**Vitis vinifera 40S ribosomal protein S24 (VIT_14s0030g01620)**

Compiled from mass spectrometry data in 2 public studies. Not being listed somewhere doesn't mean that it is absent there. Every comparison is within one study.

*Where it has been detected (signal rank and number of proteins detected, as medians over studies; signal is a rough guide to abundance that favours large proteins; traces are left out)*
  leaf petiole (Vitis vinifera with Grapevine red blotch virus)  rank 160 of 4000 (1 study)
  leaf petiole  rank 200 of 3900 (1 study)
  berry skin  rank 470 of 1000 (1 study)
  berry skin (Vitis vinifera with Vitis berlandieri with Vitis riparia)  rank 480 of 1000 (1 study)
  young leaf  rank 750 of 2400 (1 study)
  young leaf (Vitis vinifera with Grapevine red blotch virus)  rank 760 of 2400 (1 study)
  leaf (Vitis vinifera with Grapevine red blotch virus)  rank 1400 of 3000 (1 study)
  leaf  rank 1400 of 2900 (1 study)